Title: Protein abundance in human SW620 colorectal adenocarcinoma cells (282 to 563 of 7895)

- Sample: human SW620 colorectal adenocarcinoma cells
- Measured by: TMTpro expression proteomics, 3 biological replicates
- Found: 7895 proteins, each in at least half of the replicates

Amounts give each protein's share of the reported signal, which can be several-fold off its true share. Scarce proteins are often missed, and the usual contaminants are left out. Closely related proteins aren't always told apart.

Aspartate--tRNA ligase, cytoplasmic (DARS1): 0.071%; Large ribosomal subunit protein eL34 (RPL34): 0.071%; Electron transfer flavoprotein subunit alpha, mitochondrial (ETFA): 0.071%; Nucleolar protein 56 (NOP56): 0.07%; Nestin (NES): 0.07%; Heterogeneous nuclear ribonucleoprotein H (HNRNPH1): 0.07%; Catenin alpha-1 (CTNNA1): 0.07%; Eukaryotic translation initiation factor 3 subunit C (EIF3C): 0.07%; SUMO-activating enzyme subunit 1 (SAE1): 0.069%; Adenylyl cyclase-associated protein 1 (CAP1): 0.069%; Hsc70-interacting protein (ST13): 0.069%; THO complex subunit 4 (ALYREF): 0.069%; Coatomer subunit beta' (COPB2): 0.069%; Dolichyl-diphosphooligosaccharide--protein glycosyltransferase subunit 1 (RPN1): 0.069%; Sarcoplasmic/endoplasmic reticulum calcium ATPase 2 (ATP2A2): 0.069%; Eukaryotic peptide chain release factor GTP-binding subunit ERF3A (GSPT1): 0.069%; Leukotriene A-4 hydrolase (LTA4H): 0.069%; ATP-binding cassette sub-family E member 1 (ABCE1): 0.069%; Glutamate dehydrogenase 1, mitochondrial (GLUD1): 0.069%; Serine/arginine-rich splicing factor 7 (SRSF7): 0.069%; Flap endonuclease 1 (FEN1): 0.068%; NAD(P)H dehydrogenase [quinone] 1 (NQO1): 0.068%.
RuvB-like 2 (RUVBL2): 0.068%; Inosine-5'-monophosphate dehydrogenase 2 (IMPDH2): 0.068%; Eukaryotic translation initiation factor 5B (EIF5B): 0.068%; Importin subunit beta-1 (KPNB1): 0.068%; Heterogeneous nuclear ribonucleoprotein A0 (HNRNPA0): 0.067%; Annexin A11 (ANXA11): 0.067%; DNA damage-binding protein 1 (DDB1): 0.067%; Large ribosomal subunit protein uL10 (RPLP0): 0.067%; Tripeptidyl-peptidase 2 (TPP2): 0.067%; Src substrate cortactin (CTTN): 0.067%; 28 kDa heat- and acid-stable phosphoprotein (PDAP1): 0.067%; 26S proteasome non-ATPase regulatory subunit 11 (PSMD11): 0.066%; Cold shock domain-containing protein E1 (CSDE1): 0.066%; Methionine--tRNA ligase, cytoplasmic (MARS1): 0.066%; Fumarate hydratase, mitochondrial (FH): 0.065%; RNA-binding protein Raly (RALY): 0.065%; Core histone macro-H2A.1 (MACROH2A1): 0.065%; Septin-9 (SEPTIN9): 0.065%; PC4 and SFRS1-interacting protein (PSIP1): 0.065%; Serine/arginine-rich splicing factor 3 (SRSF3): 0.064%; Large ribosomal subunit protein eL42 (RPL36A): 0.064%; Testin (TES): 0.064%.
Glucosidase 2 subunit beta (PRKCSH): 0.064%; Enoyl-CoA hydratase, mitochondrial (ECHS1): 0.063%; RNA cytosine C(5)-methyltransferase NSUN2 (NSUN2): 0.063%; Chromobox protein homolog 5 (CBX5): 0.063%; Regulator of nonsense transcripts 1 (UPF1): 0.062%; Peptidyl-prolyl cis-trans isomerase FKBP3 (FKBP3): 0.062%; Leukocyte elastase inhibitor (SERPINB1): 0.062%; Protein DEK (DEK): 0.062%; Microtubule-actin cross-linking factor 1, isoforms 1/2/3/4/5 (MACF1): 0.062%; ATP-dependent RNA helicase DHX15 (DHX15): 0.061%; Kinectin (KTN1): 0.061%; FACT complex subunit SSRP1 (SSRP1): 0.061%; Splicing factor 3B subunit 1 (SF3B1): 0.061%; Nucleolar protein 58 (NOP58): 0.061%; ATP-dependent DNA helicase Q1 (RECQL): 0.061%; Apoptosis inhibitor 5 (API5): 0.061%; WD repeat-containing protein 1 (WDR1): 0.06%; Signal recognition particle 14 kDa protein (SRP14): 0.06%; DNA replication licensing factor MCM2 (MCM2): 0.06%; Ubiquitin carboxyl-terminal hydrolase 7 (USP7): 0.06%; Double-stranded RNA-specific adenosine deaminase (ADAR): 0.06%; Large ribosomal subunit protein eL22 (RPL22): 0.06%.
Cell cycle and apoptosis regulator protein 2 (CCAR2): 0.06%; Large ribosomal subunit protein eL20 (RPL18A): 0.059%; Large ribosomal subunit protein eL19 (RPL19): 0.059%; Glucose-6-phosphate 1-dehydrogenase (G6PD): 0.059%; Heterogeneous nuclear ribonucleoprotein F (HNRNPF): 0.059%; Protein arginine N-methyltransferase 1 (PRMT1): 0.059%; B-cell receptor-associated protein 31 (BCAP31): 0.059%; Coatomer subunit delta (ARCN1): 0.059%; LIM domain only protein 7 (LMO7): 0.059%; 28S rRNA (cytosine(4447)-C(5))-methyltransferase (NOP2): 0.059%; Acidic leucine-rich nuclear phosphoprotein 32 family member A (ANP32A): 0.059%; Elongation factor 1-beta (EEF1B2): 0.059%; Small ribosomal subunit protein uS11 (RPS14): 0.058%; Radixin (RDX): 0.058%; Adenosine kinase (ADK): 0.058%; Large ribosomal subunit protein eL32 (RPL32): 0.058%; S-adenosylmethionine synthase isoform type-2 (MAT2A): 0.058%; Ras-related protein Rab-1B (RAB1B): 0.057%; Phosphoglycerate mutase 1 (PGAM1): 0.057%; Large ribosomal subunit protein uL1 (RPL10A): 0.057%; Probable ATP-dependent RNA helicase DDX46 (DDX46): 0.056%; Small nuclear ribonucleoprotein F (SNRPF): 0.056%.
Metastasis-associated protein MTA2 (MTA2): 0.056%; Structural maintenance of chromosomes protein 2 (SMC2): 0.056%; High mobility group protein B2 (HMGB2): 0.056%; DNA replication licensing factor MCM5 (MCM5): 0.056%; Microtubule-associated protein RP/EB family member 1 (MAPRE1): 0.056%; Electron transfer flavoprotein subunit beta (ETFB): 0.056%; 26S proteasome non-ATPase regulatory subunit 2 (PSMD2): 0.056%; Single-stranded DNA-binding protein, mitochondrial (SSBP1): 0.056%; U1 small nuclear ribonucleoprotein 70 kDa (SNRNP70): 0.056%; DNA replication licensing factor MCM3 (MCM3): 0.055%; Large ribosomal subunit protein uL11 (RPL12): 0.055%; Leucine--tRNA ligase, cytoplasmic (LARS1): 0.055%; Ubiquitin carboxyl-terminal hydrolase 5 (USP5): 0.055%; Proteasome subunit alpha type-1 (PSMA1): 0.055%; Aldehyde dehydrogenase, mitochondrial (ALDH2): 0.054%; Cytoskeleton-associated protein 5 (CKAP5): 0.054%; Coronin-1C (CORO1C): 0.054%; Dynamin-1-like protein (DNM1L): 0.054%; Apoptosis-inducing factor 1, mitochondrial (AIFM1): 0.054%; eIF5-mimic protein 2 (BZW1): 0.054%; GMP synthase [glutamine-hydrolyzing] (GMPS): 0.054%; Far upstream element-binding protein 3 (FUBP3): 0.053%.
GDP-mannose 4,6 dehydratase (GMDS): 0.053%; Fascin (FSCN1): 0.053%; ATP-citrate synthase (ACLY): 0.053%; Pre-mRNA-processing factor 6 (PRPF6): 0.053%; 26S proteasome regulatory subunit 6A (PSMC3): 0.053%; 26S proteasome regulatory subunit 7 (PSMC2): 0.053%; Proteasome subunit alpha type-7 (PSMA7): 0.053%; Non-selective voltage-gated ion channel VDAC2 (VDAC2): 0.053%; Leucine-rich repeat-containing protein 59 (LRRC59): 0.053%; Tubulin beta-4B chain (TUBB4B): 0.053%; Caprin-1 (CAPRIN1): 0.053%; Small nuclear ribonucleoprotein Sm D3 (SNRPD3): 0.053%; Delta-1-pyrroline-5-carboxylate synthase (ALDH18A1): 0.053%; Bcl-2-associated transcription factor 1 (BCLAF1): 0.053%; Small ribosomal subunit protein eS24 (RPS24): 0.053%; Serrate RNA effector molecule homolog (SRRT): 0.053%; Serpin H1 (SERPINH1): 0.053%; Myb-binding protein 1A (MYBBP1A): 0.053%; Serine/arginine-rich splicing factor 6 (SRSF6): 0.052%; Microtubule-associated protein 4 (MAP4): 0.052%; Large ribosomal subunit protein uL6 (RPL9): 0.052%; Putative RNA-binding protein Luc7-like 2 (LUC7L2): 0.052%.
Small ribosomal subunit protein uS9 (RPS16): 0.052%; Protein phosphatase 1G (PPM1G): 0.052%; RNA-splicing ligase RtcB homolog (RTCB): 0.052%; Serine-threonine kinase receptor-associated protein (STRAP): 0.052%; 14-3-3 protein eta (YWHAH): 0.052%; RNA-binding protein 14 (RBM14): 0.052%; Chromobox protein homolog 3 (CBX3): 0.052%; Large ribosomal subunit protein uL14 (RPL23): 0.051%; DNA (cytosine-5)-methyltransferase 1 (DNMT1): 0.051%; Aconitate hydratase, mitochondrial (ACO2): 0.051%; Small ribosomal subunit protein uS7 (RPS5): 0.051%; Lon protease homolog, mitochondrial (LONP1): 0.051%; Dynamin-2 (DNM2): 0.051%; Heterogeneous nuclear ribonucleoprotein A/B (HNRNPAB): 0.051%; NHP2-like protein 1 (SNU13): 0.051%; Cysteine and histidine-rich domain-containing protein 1 (CHORDC1): 0.051%; Prothymosin alpha (PTMA): 0.051%; Destrin (DSTN): 0.051%; ATP-dependent RNA helicase DDX18 (DDX18): 0.05%; Perilipin-3 (PLIN3): 0.05%; D-3-phosphoglycerate dehydrogenase (PHGDH): 0.05%; Inositol 1,4,5-trisphosphate-gated calcium channel ITPR2 (ITPR2): 0.05%.
Hepatoma-derived growth factor (HDGF): 0.05%; Histone deacetylase 2 (HDAC2): 0.05%; Phenylalanine--tRNA ligase beta subunit (FARSB): 0.05%; Pterin-4-alpha-carbinolamine dehydratase (PCBD1): 0.05%; Cysteine--tRNA ligase, cytoplasmic (CARS1): 0.05%; Eukaryotic translation initiation factor 3 subunit B (EIF3B): 0.05%; Calpastatin (CAST): 0.05%; ELAV-like protein 1 (ELAVL1): 0.05%; Peroxiredoxin-2 (PRDX2): 0.05%; Asparagine--tRNA ligase, cytoplasmic (NARS1): 0.049%; Phosphatidylethanolamine-binding protein 1 (PEBP1): 0.049%; Signal recognition particle subunit SRP72 (SRP72): 0.049%; Galectin-3 (LGALS3): 0.049%; Small nuclear ribonucleoprotein Sm D2 (SNRPD2): 0.049%; MICOS complex subunit MIC19 (CHCHD3): 0.049%; F-actin-capping protein subunit beta (CAPZB): 0.049%; Large ribosomal subunit protein uL24 (RPL26): 0.049%; Citrate synthase, mitochondrial (CS): 0.049%; SUMO-activating enzyme subunit 2 (UBA2): 0.048%; Replication protein A 70 kDa DNA-binding subunit (RPA1): 0.048%; Transforming protein RhoA (RHOA): 0.048%; 5'-3' exoribonuclease 2 (XRN2): 0.048%.
Prostaglandin E synthase 3 (PTGES3): 0.048%; Exosome RNA helicase MTR4 (MTREX): 0.048%; Ubiquitin carboxyl-terminal hydrolase 14 (USP14): 0.048%; Y-box-binding protein 1 (YBX1): 0.048%; 26S proteasome non-ATPase regulatory subunit 3 (PSMD3): 0.047%; Actin-related protein 3 (ACTR3): 0.047%; Serine/threonine-protein phosphatase 2A 65 kDa regulatory subunit A alpha isoform (PPP2R1A): 0.047%; Lamina-associated polypeptide 2, isoform alpha (TMPO): 0.047%; 26S proteasome non-ATPase regulatory subunit 6 (PSMD6): 0.047%; Non-histone chromosomal protein HMG-17 (HMGN2): 0.047%; ATP-dependent 6-phosphofructokinase, platelet type (PFKP): 0.047%; Tryptophan--tRNA ligase, cytoplasmic (WARS1): 0.047%; Amino acid transporter heavy chain SLC3A2 (SLC3A2): 0.047%; mRNA turnover protein 4 homolog (MRTO4): 0.047%; Adipocyte plasma membrane-associated protein (APMAP): 0.047%; Activated RNA polymerase II transcriptional coactivator p15 (SUB1): 0.047%; Exportin-1 (XPO1): 0.046%; Eukaryotic translation initiation factor 2 subunit 1 (EIF2S1): 0.046%; Eukaryotic translation initiation factor 4H (EIF4H): 0.046%; Small ribosomal subunit protein eS25 (RPS25): 0.046%; Glycogen phosphorylase, liver form (PYGL): 0.046%; Kinesin-1 heavy chain (KIF5B): 0.046%.
Dipeptidyl peptidase 3 (DPP3): 0.046%; Tyrosine-protein kinase BAZ1B (BAZ1B): 0.046%; Serine--tRNA ligase, cytoplasmic (SARS1): 0.046%; Vacuolar protein sorting-associated protein 35 (VPS35): 0.046%; TATA-binding protein-associated factor 2N (TAF15): 0.046%; Methylcrotonoyl-CoA carboxylase beta chain, mitochondrial (MCCC2): 0.046%; Coatomer subunit gamma-1 (COPG1): 0.046%; Thioredoxin-dependent peroxide reductase, mitochondrial (PRDX3): 0.045%; Galectin-3-binding protein (LGALS3BP): 0.045%; Adenylosuccinate lyase (ADSL): 0.045%; Histone H1.3 (H1-3): 0.045%; SAP domain-containing ribonucleoprotein (SARNP): 0.045%; AP-1 complex subunit beta-1 (AP1B1): 0.045%; Glutathione S-transferase omega-1 (GSTO1): 0.045%; Coatomer subunit beta (COPB1): 0.045%; SERPINE1 mRNA-binding protein 1 (SERBP1): 0.045%; Parkinson disease protein 7 (PARK7): 0.045%; Prefoldin subunit 3 (VBP1): 0.045%; Ras-related protein Rab-6A (RAB6A): 0.045%; Integrin beta-4 (ITGB4): 0.045%; Small ribosomal subunit protein eS12 (RPS12): 0.045%; Large ribosomal subunit protein eL37 (RPL37): 0.044%.
Extended synaptotagmin-1 (ESYT1): 0.044%; Apoptotic chromatin condensation inducer in the nucleus (ACIN1): 0.044%; Basigin (BSG): 0.044%; 26S proteasome regulatory subunit 10B (PSMC6): 0.044%; Vigilin (HDLBP): 0.044%; Arginine--tRNA ligase, cytoplasmic (RARS1): 0.044%; Platelet-activating factor acetylhydrolase IB subunit beta (PAFAH1B1): 0.044%; U2 small nuclear ribonucleoprotein A' (SNRPA1): 0.044%; Vesicle-associated membrane protein-associated protein A (VAPA): 0.044%; Importin-7 (IPO7): 0.044%; Enhancer of mRNA-decapping protein 4 (EDC4): 0.044%; Large ribosomal subunit protein eL21 (RPL21): 0.044%; UDP-glucose 6-dehydrogenase (UGDH): 0.044%; Medium-chain specific acyl-CoA dehydrogenase, mitochondrial (ACADM): 0.043%; Translationally-controlled tumor protein (TPT1): 0.043%; Cation-independent mannose-6-phosphate receptor (IGF2R): 0.043%; Nuclear pore complex protein Nup93 (NUP93): 0.043%; Dolichyl-diphosphooligosaccharide--protein glycosyltransferase subunit 2 (RPN2): 0.043%; Protein diaphanous homolog 1 (DIAPH1): 0.043%; Cytosol aminopeptidase (LAP3): 0.043%; Signal recognition particle subunit SRP54 (SRP54): 0.043%; Mitochondrial import inner membrane translocase subunit TIM44 (TIMM44): 0.043%.
Very long-chain specific acyl-CoA dehydrogenase, mitochondrial (ACADVL): 0.043%; Obg-like ATPase 1 (OLA1): 0.043%; Catenin beta-1 (CTNNB1): 0.043%; Hexokinase-1 (HK1): 0.043%; DNA mismatch repair protein Msh2 (MSH2): 0.042%; Mitochondrial proton/calcium exchanger protein (LETM1): 0.042%; Eukaryotic translation initiation factor 3 subunit G (EIF3G): 0.042%; Ornithine aminotransferase, mitochondrial (OAT): 0.042%; DNA topoisomerase 2-beta (TOP2B): 0.042%; 14-3-3 protein gamma (YWHAG): 0.042%; Probable ATP-dependent RNA helicase DDX6 (DDX6): 0.042%; Splicing factor 3A subunit 1 (SF3A1): 0.042%; Eukaryotic translation initiation factor 4 gamma 2 (EIF4G2): 0.042%; Non-selective voltage-gated ion channel VDAC3 (VDAC3): 0.042%; Small ribosomal subunit protein eS21 (RPS21): 0.042%; Glycerol-3-phosphate dehydrogenase, mitochondrial (GPD2): 0.042%; H/ACA ribonucleoprotein complex subunit DKC1 (DKC1): 0.042%; DNA repair nuclease/redox regulator APEX1 (APEX1): 0.041%; Scaffold attachment factor B1 (SAFB): 0.041%; Trifunctional enzyme subunit beta, mitochondrial (HADHB): 0.041%; Ataxin-2-like protein (ATXN2L): 0.041%; Transferrin receptor protein 1 (TFRC): 0.041%.
Tight junction protein 2 (TJP2): 0.041%; Protein RRP5 homolog (PDCD11): 0.041%; Proteasome subunit alpha type-4 (PSMA4): 0.041%; Proteasome activator complex subunit 2 (PSME2): 0.041%; Actin-related protein 2 (ACTR2): 0.041%; Proteasome subunit alpha type-3 (PSMA3): 0.041%; Histidine--tRNA ligase, cytoplasmic (HARS1): 0.041%; Thyroid hormone receptor-associated protein 3 (THRAP3): 0.041%; Large ribosomal subunit protein eL28 (RPL28): 0.041%; Tensin-3 (TNS3): 0.041%; 26S proteasome regulatory subunit 6B (PSMC4): 0.041%; Calpain-1 catalytic subunit (CAPN1): 0.041%; Heat shock protein beta-1 (HSPB1): 0.041%; rRNA 2'-O-methyltransferase fibrillarin (FBL): 0.04%; Zinc finger RNA-binding protein (ZFR): 0.04%; Large ribosomal subunit protein uL23 (RPL23A): 0.04%; Probable ATP-dependent RNA helicase DDX23 (DDX23): 0.04%; N-alpha-acetyltransferase 15, NatA auxiliary subunit (NAA15): 0.04%.